Sus scrofa NADH dehydrogenase [ubiquinone] 1 alpha subcomplex subunit 5 (NDUFA5)

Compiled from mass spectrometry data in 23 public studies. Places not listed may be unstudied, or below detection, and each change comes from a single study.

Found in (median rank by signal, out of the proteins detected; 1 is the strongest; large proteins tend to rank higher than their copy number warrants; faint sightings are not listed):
- heart	#170 of 2400 (1 study)
- heart left ventricle	#220 of 2400 (2 studies, 200 to 250)
- sperm	#190 of 1700 (1 study)
- skeletal muscle	#250 of 1900 (2 studies, 170 to 330)
- heart	#230 of 1400 (1 study)
- sperm	#310 of 1800 (1 study)
- proximal colon	#450 of 3500 (1 study)
- longissimus dorsi muscle	#580 of 5100 (1 study)
- distal colon	#470 of 3200 (1 study)
- cerebral cortex	#630 of 4600 (1 study)
- caudate nucleus	#670 of 5100 (1 study)
- stomach fundus	#480 of 2400 (1 study)
- vocal fold	#480 of 1600 (1 study)
- duodenum	#740 of 3500 (1 study)
- anterior pituitary cells	#1000 of 6400 (1 study)
- liver	#1000 of 5600 (1 study)
- pancreatic ductal organoids	#1300 of 8300 (1 study)
- pancreas	#1100 of 6500 (2 studies, 490 to 1800)
- jejunum	#960 of 3500 (1 study)
- skeletal muscle	#460 of 780 (1 study)
- stomach pylorus	#940 of 3000 (1 study)
- ileum	#1100 of 3300 (1 study)
- glomerulus	#790 of 1400 (1 study)
- cecum	#1300 of 3500 (1 study)
- peripheral blood mononuclear cells	#1300 of 2800 (1 study)
- lung	#2000 of 4600 (1 study)
- granulosa cells	#1900 of 3700 (2 studies, 1600 to 2100)
- endometrium	#3000 of 5100 (1 study)

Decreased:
- skeletal muscle (tibialis cranialis) of 3.5-month-old pigs; Duchenne muscular dystrophy model (DMD exon 52 deletion) vs wild type: 2.4x (n=3)